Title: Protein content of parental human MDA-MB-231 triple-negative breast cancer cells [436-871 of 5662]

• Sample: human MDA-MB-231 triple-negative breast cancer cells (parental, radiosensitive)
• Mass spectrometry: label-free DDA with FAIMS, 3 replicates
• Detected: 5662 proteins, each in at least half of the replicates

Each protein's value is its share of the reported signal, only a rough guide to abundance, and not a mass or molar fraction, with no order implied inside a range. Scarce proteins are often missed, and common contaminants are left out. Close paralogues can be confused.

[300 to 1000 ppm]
symbol,accession,description
ABCF2,Q9UG63,ATP-binding cassette sub-family F member 2
ACAT2,Q9BWD1,"Acetyl-CoA acetyltransferase, cytosolic"
ACO2,Q99798,"Aconitate hydratase, mitochondrial"
ACTR3,P61158,Actin-related protein 3
ADSL,P30566,Adenylosuccinate lyase
ADSS2,P30520,Adenylosuccinate synthetase isozyme 2
AIMP1,Q12904,Aminoacyl tRNA synthase complex-interacting multifunctional protein 1
ALDH9A1,P49189,4-trimethylaminobutyraldehyde dehydrogenase
ANXA7,P20073,Annexin A7
API5,Q9BZZ5,Apoptosis inhibitor 5
APMAP,Q9HDC9,Adipocyte plasma membrane-associated protein
ARF1,P84077,ADP-ribosylation factor 1
ASNS,P08243,Asparagine synthetase [glutamine-hydrolyzing]
BAG2,O95816,BAG family molecular chaperone regulator 2
CAPN2,P17655,Calpain-2 catalytic subunit
CAPZA1,P52907,F-actin-capping protein subunit alpha-1
CAVIN1,Q6NZI2,Caveolae-associated protein 1
CBR1,P16152,Carbonyl reductase [NADPH] 1
CBX3,Q13185,Chromobox protein homolog 3
CHD4,Q14839,Chromodomain-helicase-DNA-binding protein 4
CLIC4,Q9Y696,Chloride intracellular channel protein 4
CLUH,O75153,Clustered mitochondria protein homolog
COPA,P53621,Coatomer subunit alpha
CS,O75390,"Citrate synthase, mitochondrial"
DHX15,O43143,ATP-dependent RNA helicase DHX15
DIAPH1,O60610,Protein diaphanous homolog 1
DLAT,P10515,"Dihydrolipoyllysine-residue acetyltransferase component of pyruvate dehydrogenase complex, mitochondrial"
ECPAS,Q5VYK3,Proteasome adapter and scaffold protein ECM29
EEA1,Q15075,Early endosome antigen 1
EEF1B2,P24534,Elongation factor 1-beta
EFTUD2,Q15029,116 kDa U5 small nuclear ribonucleoprotein component
EIF4A3,P38919,Eukaryotic initiation factor 4A-III
EIF4G2,P78344,Eukaryotic translation initiation factor 4 gamma 2
EIF5,P55010,Eukaryotic translation initiation factor 5
FDPS,P14324,Farnesyl pyrophosphate synthase
FUS,P35637,RNA-binding protein FUS
GLRX3,O76003,Glutaredoxin-3
GOT1,P17174,"Aspartate aminotransferase, cytoplasmic"
GSTP1,P09211,Glutathione S-transferase P
H1-0,P07305,Histone H1.0
H2BC12,O60814,Histone H2B type 1-K
HNRNPAB,Q99729,Heterogeneous nuclear ribonucleoprotein A/B
HNRNPUL2,Q1KMD3,Heterogeneous nuclear ribonucleoprotein U-like protein 2
HUWE1,Q7Z6Z7,E3 ubiquitin-protein ligase HUWE1
ILF2,Q12905,Interleukin enhancer-binding factor 2
IPO7,O95373,Importin-7
KHDRBS1,Q07666,"KH domain-containing, RNA-binding, signal transduction-associated protein 1"
KIF4A,O95239,Chromosome-associated kinesin KIF4A
KRT18,P05783,"Keratin, type I cytoskeletal 18"
LAP3,P28838,Cytosol aminopeptidase
LTA4H,P09960,Leukotriene A-4 hydrolase
MAP1B,P46821,Microtubule-associated protein 1B
MARS1,P56192,"Methionine--tRNA ligase, cytoplasmic"
MAT2A,P31153,S-adenosylmethionine synthase isoform type-2
MCM2,P49736,DNA replication licensing factor MCM2
MCM5,P33992,DNA replication licensing factor MCM5
METAP2,P50579,Methionine aminopeptidase 2
MKI67,P46013,Proliferation marker protein Ki-67
MYH10,P35580,Myosin-10
MYL12B,O14950,Myosin regulatory light chain 12B
NAP1L1,P55209,Nucleosome assembly protein 1-like 1
NARS1,O43776,"Asparagine--tRNA ligase, cytoplasmic"
NIBAN2,Q96TA1,Protein Niban 2
NME1,P15531,Nucleoside diphosphate kinase A
NOLC1,Q14978,Nucleolar and coiled-body phosphoprotein 1
NPEPPS,P55786,Puromycin-sensitive aminopeptidase
NUMA1,Q14980,Nuclear mitotic apparatus protein 1
NUP93,Q8N1F7,Nuclear pore complex protein Nup93
OAT,P04181,"Ornithine aminotransferase, mitochondrial"
PAK2,Q13177,Serine/threonine-protein kinase PAK 2
PDLIM1,O00151,PDZ and LIM domain protein 1
PGM2,Q96G03,Phosphopentomutase
PPID,Q08752,Peptidyl-prolyl cis-trans isomerase D
PPME1,Q9Y570,Protein phosphatase methylesterase 1
PPP2CA,P67775,Serine/threonine-protein phosphatase 2A catalytic subunit alpha isoform
PPP2R1A,P30153,Serine/threonine-protein phosphatase 2A 65 kDa regulatory subunit A alpha isoform
PRDX2,P32119,Peroxiredoxin-2
PRMT5,O14744,Protein arginine N-methyltransferase 5
PSMA2,P25787,Proteasome subunit alpha type-2
PSMA4,P25789,Proteasome subunit alpha type-4
PSMB6,P28072,Proteasome subunit beta type-6
PSMD6,Q15008,26S proteasome non-ATPase regulatory subunit 6
PTGES3,Q15185,Prostaglandin E synthase 3
PUF60,Q9UHX1,Poly(U)-binding-splicing factor PUF60
RAB11B,Q15907,Ras-related protein Rab-11B
RAB7A,P51149,Ras-related protein Rab-7a
RBBP7,Q16576,Histone-binding protein RBBP7
RPL10,P27635,Large ribosomal subunit protein uL16
RPL36,Q9Y3U8,Large ribosomal subunit protein eL36
RPL9,P32969,Large ribosomal subunit protein uL6
RPLP2,P05387,Large ribosomal subunit protein P2
RPS23,P62266,Small ribosomal subunit protein uS12
RPS6,P62753,Small ribosomal subunit protein eS6
SAE1,Q9UBE0,SUMO-activating enzyme subunit 1
SERPINH1,P50454,Serpin H1
SF3A1,Q15459,Splicing factor 3A subunit 1
SLC25A24,Q6NUK1,Mitochondrial adenyl nucleotide antiporter SLC25A24
SNRPA,P09012,U1 small nuclear ribonucleoprotein A
SRRT,Q9BXP5,Serrate RNA effector molecule homolog
ST13,P50502,Hsc70-interacting protein
TMX1,Q9H3N1,Thioredoxin-related transmembrane protein 1
TNPO1,Q92973,Transportin-1
TOMM70,O94826,Mitochondrial import receptor subunit TOM70
TRAP1,Q12931,"Heat shock protein 75 kDa, mitochondrial"
TXLNA,P40222,Alpha-taxilin
UBAP2L,Q14157,Ubiquitin-associated protein 2-like
UQCRFS1,P47985,"Cytochrome b-c1 complex subunit Rieske, mitochondrial"
ZYX,Q15942,Zyxin

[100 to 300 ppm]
gene name,accession,name
ABCF1,Q8NE71,ATP-binding cassette sub-family F member 1
ACO1,P21399,Cytoplasmic aconitate hydratase
ACSL4,O60488,Long-chain-fatty-acid--CoA ligase 4
ACTR2,P61160,Actin-related protein 2
ADH5,P11766,Alcohol dehydrogenase class-3
ADK,P55263,Adenosine kinase
AGPS,O00116,"Alkyldihydroxyacetonephosphate synthase, peroxisomal"
AIMP2,Q13155,Aminoacyl tRNA synthase complex-interacting multifunctional protein 2
AK2,P54819,"Adenylate kinase 2, mitochondrial"
AKAP12,Q02952,A-kinase anchor protein 12
AKR1B1,P15121,Aldo-keto reductase family 1 member B1
ALCAM,Q13740,CD166 antigen
ALDH18A1,P54886,Delta-1-pyrroline-5-carboxylate synthase
ALDH7A1,P49419,Alpha-aminoadipic semialdehyde dehydrogenase
ALYREF,Q86V81,THO complex subunit 4
ANLN,Q9NQW6,Anillin
ANXA11,P50995,Annexin A11
AP2A1,O95782,AP-2 complex subunit alpha-1
APEH,P13798,Acylamino-acid-releasing enzyme
ARHGAP1,Q07960,Rho GTPase-activating protein 1
ARHGDIB,P52566,Rho GDP-dissociation inhibitor 2
ARHGEF1,Q92888,Rho guanine nucleotide exchange factor 1
ARPC1B,O15143,Actin-related protein 2/3 complex subunit 1B
ARPC2,O15144,Actin-related protein 2/3 complex subunit 2
ARPC3,O15145,Actin-related protein 2/3 complex subunit 3
ARPC4,P59998,Actin-related protein 2/3 complex subunit 4
ATL3,Q6DD88,Atlastin-3
ATP1B3,P54709,Sodium/potassium-transporting ATPase subunit beta-3
ATP5PB,P24539,"ATP synthase peripheral stalk subunit b, mitochondrial"
ATXN2L,Q8WWM7,Ataxin-2-like protein
BAG3,O95817,BAG family molecular chaperone regulator 3
BASP1,P80723,Brain acid soluble protein 1
BCCIP,Q9P287,BRCA2 and CDKN1A-interacting protein
BUB3,O43684,Mitotic checkpoint protein BUB3
BZW2,Q9Y6E2,eIF5-mimic protein 1
CALD1,Q05682,Caldesmon
CARS1,P49589,"Cysteine--tRNA ligase, cytoplasmic"
CAST,P20810,Calpastatin
CAV1,Q03135,Caveolin-1
CCAR1,Q8IX12,Cell division cycle and apoptosis regulator protein 1
CCAR2,Q8N163,Cell cycle and apoptosis regulator protein 2
CCDC124,Q96CT7,Coiled-coil domain-containing protein 124
CCN1,O00622,CCN family member 1
CCN2,P29279,CCN family member 2
CDC5L,Q99459,Cell division cycle 5-like protein
CDC73,Q6P1J9,Parafibromin
CDV3,Q9UKY7,Protein CDV3 homolog
CHCHD3,Q9NX63,MICOS complex subunit MIC19
CHMP4B,Q9H444,Charged multivesicular body protein 4b
CHORDC1,Q9UHD1,Cysteine and histidine-rich domain-containing protein 1
CIAPIN1,Q6FI81,Anamorsin
CKB,P12277,Creatine kinase B-type
CNN2,Q99439,Calponin-2
CNP,P09543,"2',3'-cyclic-nucleotide 3'-phosphodiesterase"
COPB2,P35606,Coatomer subunit beta'
COPG1,Q9Y678,Coatomer subunit gamma-1
COPS3,Q9UNS2,COP9 signalosome complex subunit 3
CORO1B,Q9BR76,Coronin-1B
CPNE3,O75131,Copine-3
CPSF6,Q16630,Cleavage and polyadenylation specificity factor subunit 6
CSNK2A1,P68400,Casein kinase II subunit alpha
CSNK2B,P67870,Casein kinase II subunit beta
CSRP1,P21291,Cysteine and glycine-rich protein 1
CTNNA1,P35221,Catenin alpha-1
CTPS1,P17812,CTP synthase 1
CYCS,P99999,Cytochrome c
CYRIB,Q9NUQ9,CYFIP-related Rac1 interactor B
DBNL,Q9UJU6,Drebrin-like protein
DCTN1,Q14203,Dynactin subunit 1
DDOST,P39656,Dolichyl-diphosphooligosaccharide--protein glycosyltransferase 48 kDa subunit
DDX17,Q92841,Probable ATP-dependent RNA helicase DDX17
DDX19B,Q9UMR2,ATP-dependent RNA helicase DDX19B
DDX21,Q9NR30,Nucleolar RNA helicase 2
DDX39B,Q13838,Spliceosome RNA helicase DDX39B
DDX42,Q86XP3,ATP-dependent RNA helicase DDX42
DDX6,P26196,Probable ATP-dependent RNA helicase DDX6
DHX30,Q7L2E3,ATP-dependent RNA helicase DHX30
DNAJA2,O60884,DnaJ homolog subfamily A member 2
DNAJB1,P25685,DnaJ homolog subfamily B member 1
DNAJB6,O75190,DnaJ homolog subfamily B member 6
DNAJC7,Q99615,DnaJ homolog subfamily C member 7
DNAJC9,Q8WXX5,DnaJ homolog subfamily C member 9
DNM1L,O00429,Dynamin-1-like protein
DNM2,P50570,Dynamin-2
DST,Q03001,Dystonin
DSTN,P60981,Destrin
DYNC1I2,Q13409,Cytoplasmic dynein 1 intermediate chain 2
DYNC1LI1,Q9Y6G9,Cytoplasmic dynein 1 light intermediate chain 1
ECH1,Q13011,"Delta(3,5)-Delta(2,4)-dienoyl-CoA isomerase, mitochondrial"
ECHS1,P30084,"Enoyl-CoA hydratase, mitochondrial"
EDC4,Q6P2E9,Enhancer of mRNA-decapping protein 4
EDF1,O60869,Endothelial differentiation-related factor 1
EFHD2,Q96C19,EF-hand domain-containing protein D2
EHD4,Q9H223,EH domain-containing protein 4
EIF2A,Q9BY44,Eukaryotic translation initiation factor 2A
EIF3F,O00303,Eukaryotic translation initiation factor 3 subunit F
EIF3M,Q7L2H7,Eukaryotic translation initiation factor 3 subunit M
EIF4E,P06730,Eukaryotic translation initiation factor 4E
EIF6,P56537,Eukaryotic translation initiation factor 6
EPB41L2,O43491,Band 4.1-like protein 2
EPHA2,P29317,Ephrin type-A receptor 2
ESYT1,Q9BSJ8,Extended synaptotagmin-1
ETFB,P38117,Electron transfer flavoprotein subunit beta
EWSR1,Q01844,RNA-binding protein EWS
FAM120A,Q9NZB2,Constitutive coactivator of PPAR-gamma-like protein 1
FARSB,Q9NSD9,Phenylalanine--tRNA ligase beta subunit
FERMT2,Q96AC1,Fermitin family homolog 2
FKBP1A,P62942,Peptidyl-prolyl cis-trans isomerase FKBP1A
FKBP3,Q00688,Peptidyl-prolyl cis-trans isomerase FKBP3
FTO,Q9C0B1,Alpha-ketoglutarate-dependent dioxygenase FTO
FXR1,P51114,RNA-binding protein FXR1
G3BP2,Q9UN86,Ras GTPase-activating protein-binding protein 2
GBE1,Q04446,"1,4-alpha-glucan-branching enzyme"
GEMIN5,Q8TEQ6,Gem-associated protein 5
GFM1,Q96RP9,"Elongation factor G, mitochondrial"
GFPT1,Q06210,Glutamine--fructose-6-phosphate aminotransferase [isomerizing] 1
GFPT2,O94808,Glutamine--fructose-6-phosphate aminotransferase [isomerizing] 2
GLOD4,Q9HC38,Glyoxalase domain-containing protein 4
GNAS,Q5JWF2,Guanine nucleotide-binding protein G(s) subunit alpha isoforms XLas
GPS1,Q13098,COP9 signalosome complex subunit 1
GTF2F2,P13984,General transcription factor IIF subunit 2
GTF2I,P78347,General transcription factor II-I
H3C1,P68431,Histone H3.1
HADHA,P40939,"Trifunctional enzyme subunit alpha, mitochondrial"
HCFC1,P51610,Host cell factor 1
HK2,P52789,Hexokinase-2
HMGN1,P05114,Non-histone chromosomal protein HMG-14
HNRNPA0,Q13151,Heterogeneous nuclear ribonucleoprotein A0
HNRNPDL,O14979,Heterogeneous nuclear ribonucleoprotein D-like
HNRNPH3,P31942,Heterogeneous nuclear ribonucleoprotein H3
HPRT1,P00492,Hypoxanthine-guanine phosphoribosyltransferase
HSD17B10,Q99714,3-hydroxyacyl-CoA dehydrogenase type-2
HSD17B12,Q53GQ0,Very-long-chain 3-oxoacyl-CoA reductase
IDH1,O75874,Isocitrate dehydrogenase [NADP] cytoplasmic
IPO9,Q96P70,Importin-9
JPT2,Q9H910,Jupiter microtubule associated homolog 2
KIF11,P52732,Kinesin-like protein KIF11
KLC1,Q07866,Kinesin light chain 1
KLC2,Q9H0B6,Kinesin light chain 2
KPNA4,O00629,Importin subunit alpha-3
LARP1,Q6PKG0,La-related protein 1
LARP4,Q71RC2,La-related protein 4
LCP1,P13796,Plastin-2
LETM1,O95202,Mitochondrial proton/calcium exchanger protein
LIMA1,Q9UHB6,LIM domain and actin-binding protein 1
LMAN1,P49257,Protein ERGIC-53
LONP1,P36776,"Lon protease homolog, mitochondrial"
LRRFIP1,Q32MZ4,Leucine-rich repeat flightless-interacting protein 1
LYAR,Q9NX58,Cell growth-regulating nucleolar protein
MACF1,Q9UPN3,"Microtubule-actin cross-linking factor 1, isoforms 1/2/3/4/5"
MANF,P55145,Mesencephalic astrocyte-derived neurotrophic factor
MARCKSL1,P49006,MARCKS-related protein
MAT2B,Q9NZL9,Methionine adenosyltransferase 2 subunit beta
MATR3,P43243,Matrin-3
MSH2,P43246,DNA mismatch repair protein Msh2
MSH6,P52701,DNA mismatch repair protein Msh6
MT1E,P04732,Metallothionein-1E
MTA2,O94776,Metastasis-associated protein MTA2
MYBBP1A,Q9BQG0,Myb-binding protein 1A
MYO1C,O00159,Unconventional myosin-Ic
NAA10,P41227,N-alpha-acetyltransferase 10
NAA50,Q9GZZ1,N-alpha-acetyltransferase 50
NAE1,Q13564,NEDD8-activating enzyme E1 regulatory subunit
NANS,Q9NR45,N-acetylneuraminate-9-phosphate synthase
NCAPD2,Q15021,Condensin complex subunit 1
NPLOC4,Q8TAT6,Nuclear protein localization protein 4 homolog
NSF,P46459,Vesicle-fusing ATPase
NUCKS1,Q9H1E3,Nuclear ubiquitous casein and cyclin-dependent kinase substrate 1
NUDCD1,Q96RS6,NudC domain-containing protein 1
NUDT21,O43809,Cleavage and polyadenylation specificity factor subunit 5
NUDT5,Q9UKK9,ADP-sugar pyrophosphatase
NUP153,P49790,Nuclear pore complex protein Nup153
NUP155,O75694,Nuclear pore complex protein Nup155
NUP214,P35658,Nuclear pore complex protein Nup214
OXSR1,O95747,Serine/threonine-protein kinase OSR1
PABPC4,Q13310,Polyadenylate-binding protein 4
PAFAH1B1,P43034,Platelet-activating factor acetylhydrolase IB subunit beta
PALLD,Q8WX93,Palladin
PALM2AKAP2,Q9Y2D5,PALM2-AKAP2 fusion protein
PCNP,Q8WW12,PEST proteolytic signal-containing nuclear protein
PDAP1,Q13442,28 kDa heat- and acid-stable phosphoprotein
PDCD5,O14737,Programmed cell death protein 5
PDHA1,P08559,"Pyruvate dehydrogenase E1 component subunit alpha, somatic form, mitochondrial"
PDS5A,Q29RF7,Sister chromatid cohesion protein PDS5 homolog A
PGAM5,Q96HS1,"Serine/threonine-protein phosphatase PGAM5, mitochondrial"
PGM1,P36871,Phosphoglucomutase-1
PHGDH,O43175,D-3-phosphoglycerate dehydrogenase
PITPNB,P48739,Phosphatidylinositol transfer protein beta isoform
PLIN3,O60664,Perilipin-3
PPIF,P30405,"Peptidyl-prolyl cis-trans isomerase F, mitochondrial"
PPP5C,P53041,Serine/threonine-protein phosphatase 5
PRDX3,P30048,"Thioredoxin-dependent peroxide reductase, mitochondrial"
PRDX4,Q13162,Peroxiredoxin-4
PRKAR2A,P13861,cAMP-dependent protein kinase type II-alpha regulatory subunit
PRPF3,O43395,U4/U6 small nuclear ribonucleoprotein Prp3
PRPS1,P60891,Ribose-phosphate pyrophosphokinase 1
PRRC2A,P48634,Protein PRRC2A
PSMB2,P49721,Proteasome subunit beta type-2
PSMB3,P49720,Proteasome subunit beta type-3
PSMB5,P28074,Proteasome subunit beta type-5
PSMD12,O00232,26S proteasome non-ATPase regulatory subunit 12
PSMD13,Q9UNM6,26S proteasome non-ATPase regulatory subunit 13
PSMD14,O00487,26S proteasome non-ATPase regulatory subunit 14
PSMD4,P55036,26S proteasome non-ATPase regulatory subunit 4
PSMD7,P51665,26S proteasome non-ATPase regulatory subunit 7
PSMD9,O00233,26S proteasome non-ATPase regulatory subunit 9
PSME2,Q9UL46,Proteasome activator complex subunit 2
PTPN1,P18031,Tyrosine-protein phosphatase non-receptor type 1
PTPN11,Q06124,Tyrosine-protein phosphatase non-receptor type 11
RAB10,P61026,Ras-related protein Rab-10
RAB5A,P20339,Ras-related protein Rab-5A
RAB5C,P51148,Ras-related protein Rab-5C
RAB8A,P61006,Ras-related protein Rab-8A
RAC1,P63000,Ras-related C3 botulinum toxin substrate 1
RAE1,P78406,mRNA export factor RAE1
RANBP2,P49792,E3 SUMO-protein ligase RanBP2
RANGAP1,P46060,Ran GTPase-activating protein 1
RAP1B,P61224,Ras-related protein Rap-1b
RBM25,P49756,RNA-binding protein 25
RBM3,P98179,RNA-binding protein 3
RBM8A,Q9Y5S9,RNA-binding protein 8A
RCC1,P18754,Regulator of chromosome condensation
RCC2,Q9P258,Protein RCC2
RDX,P35241,Radixin
REEP5,Q00765,Receptor expression-enhancing protein 5
RGS10,O43665,Regulator of G-protein signaling 10
RHEB,Q15382,GTP-binding protein Rheb
RNF114,Q9Y508,E3 ubiquitin-protein ligase RNF114
ROCK2,O75116,Rho-associated protein kinase 2
RPL29,P47914,Large ribosomal subunit protein eL29
RPL35,P42766,Large ribosomal subunit protein uL29
RPL37,P61927,Large ribosomal subunit protein eL37
RPN2,P04844,Dolichyl-diphosphooligosaccharide--protein glycosyltransferase subunit 2
RRM1,P23921,Ribonucleoside-diphosphate reductase large subunit
RRM2,P31350,Ribonucleoside-diphosphate reductase subunit M2
RTRAF,Q9Y224,"RNA transcription, translation and transport factor protein"
SAMHD1,Q9Y3Z3,Deoxynucleoside triphosphate triphosphohydrolase SAMHD1
SAR1A,Q9NR31,Small COPII coat GTPase SAR1A
SARS1,P49591,"Serine--tRNA ligase, cytoplasmic"
SART1,O43290,U4/U6.U5 tri-snRNP-associated protein 1
SART3,Q15020,"Spliceosome associated factor 3, U4/U6 recycling protein"
SBDS,Q9Y3A5,Ribosome maturation protein SBDS
SCFD1,Q8WVM8,Sec1 family domain-containing protein 1
SDHA,P31040,"Succinate dehydrogenase [ubiquinone] flavoprotein subunit, mitochondrial"
SDHB,P21912,"Succinate dehydrogenase [ubiquinone] iron-sulfur subunit, mitochondrial"
SEC22B,O75396,Vesicle-trafficking protein SEC22b
SEC23IP,Q9Y6Y8,SEC23-interacting protein
SEC24C,P53992,Protein transport protein Sec24C
SEPTIN11,Q9NVA2,Septin-11
SEPTIN2,Q15019,Septin-2
SEPTIN7,Q16181,Septin-7
SERPINB2,P05120,Plasminogen activator inhibitor 2
SF3A3,Q12874,Splicing factor 3A subunit 3
SFXN1,Q9H9B4,Sideroflexin-1
SH3GL1,Q99961,Endophilin-A2
SLC7A5,Q01650,Large neutral amino acids transporter small subunit 1
SLK,Q9H2G2,STE20-like serine/threonine-protein kinase
SMARCC1,Q92922,SWI/SNF complex subunit SMARCC1
SMC1A,Q14683,Structural maintenance of chromosomes protein 1A
SMS,P52788,Spermine synthase
SNRPA1,P09661,U2 small nuclear ribonucleoprotein A'
SNRPC,P09234,U1 small nuclear ribonucleoprotein C
SNRPD3,P62318,Small nuclear ribonucleoprotein Sm D3
SORD,Q00796,Sorbitol dehydrogenase
SPAG9,O60271,C-Jun-amino-terminal kinase-interacting protein 4
SQSTM1,Q13501,Sequestosome-1
SRM,P19623,Spermidine synthase
SRP54,P61011,Signal recognition particle subunit SRP54
SRP68,Q9UHB9,Signal recognition particle subunit SRP68
SRP72,O76094,Signal recognition particle subunit SRP72
SRP9,P49458,Signal recognition particle 9 kDa protein
SRPK1,Q96SB4,SRSF protein kinase 1
SRSF2,Q01130,Serine/arginine-rich splicing factor 2
SRSF7,Q16629,Serine/arginine-rich splicing factor 7
SRSF9,Q13242,Serine/arginine-rich splicing factor 9
SSBP1,Q04837,"Single-stranded DNA-binding protein, mitochondrial"
STAU1,O95793,Double-stranded RNA-binding protein Staufen homolog 1
STT3A,P46977,Dolichyl-diphosphooligosaccharide--protein glycosyltransferase subunit STT3A
SUCLG2,Q96I99,"Succinate--CoA ligase [GDP-forming] subunit beta, mitochondrial"
SUGT1,Q9Y2Z0,Protein SGT1 homolog
SUPT16H,Q9Y5B9,FACT complex subunit SPT16
SUPT5H,O00267,Transcription elongation factor SPT5
TARDBP,Q13148,TAR DNA-binding protein 43
TBCB,Q99426,Tubulin-folding cofactor B
TCEA1,P23193,Transcription elongation factor A protein 1
TECR,Q9NZ01,Very-long-chain enoyl-CoA reductase
TES,Q9UGI8,Testin
TFAM,Q00059,"Transcription factor A, mitochondrial"
THBS1,P07996,Thrombospondin-1
TIMM44,O43615,Mitochondrial import inner membrane translocase subunit TIM44
TJP2,Q9UDY2,Tight junction protein 2
TMA7,Q9Y2S6,Translation machinery-associated protein 7
TMED10,P49755,Transmembrane emp24 domain-containing protein 10
TOMM40,O96008,Mitochondrial import receptor subunit TOM40 homolog
TOR1AIP1,Q5JTV8,Torsin-1A-interacting protein 1
TPM3,P06753,Tropomyosin alpha-3 chain
TPP2,P29144,Tripeptidyl-peptidase 2
TRIM25,Q14258,E3 ubiquitin/ISG15 ligase TRIM25
TRIR,Q9BQ61,Telomerase RNA component interacting RNase
TRMT10C,Q7L0Y3,tRNA methyltransferase 10 homolog C
TRMT6,Q9UJA5,tRNA (adenine(58)-N(1))-methyltransferase non-catalytic subunit TRM6
TSN,Q15631,Translin
TSR1,Q2NL82,Pre-rRNA-processing protein TSR1 homolog
TUBB3,Q13509,Tubulin beta-3 chain
TWF2,Q6IBS0,Twinfilin-2
TXNL1,O43396,Thioredoxin-like protein 1
TYMS,P04818,Thymidylate synthase
U2AF1,Q01081,Splicing factor U2AF 35 kDa subunit
UAP1,Q16222,UDP-N-acetylhexosamine pyrophosphorylase
UBA2,Q9UBT2,SUMO-activating enzyme subunit 2
UBA6,A0AVT1,Ubiquitin-like modifier-activating enzyme 6
UBE2L3,P68036,Ubiquitin-conjugating enzyme E2 L3
UBE2M,P61081,NEDD8-conjugating enzyme Ubc12
UGP2,Q16851,UTP--glucose-1-phosphate uridylyltransferase
UQCRC1,P31930,"Cytochrome b-c1 complex subunit 1, mitochondrial"
UQCRC2,P22695,"Cytochrome b-c1 complex subunit 2, mitochondrial"
USP10,Q14694,Ubiquitin carboxyl-terminal hydrolase 10
USP7,Q93009,Ubiquitin carboxyl-terminal hydrolase 7
VAPB,O95292,Vesicle-associated membrane protein-associated protein B/C
VPS35,Q96QK1,Vacuolar protein sorting-associated protein 35
VRK1,Q99986,Serine/threonine-protein kinase VRK1
WARS1,P23381,"Tryptophan--tRNA ligase, cytoplasmic"
WDHD1,O75717,WD repeat and HMG-box DNA-binding protein 1
XPO5,Q9HAV4,Exportin-5
XRN2,Q9H0D6,5'-3' exoribonuclease 2
YBX3,P16989,Y-box-binding protein 3
YWHAH,Q04917,14-3-3 protein eta
YWHAQ,P27348,14-3-3 protein theta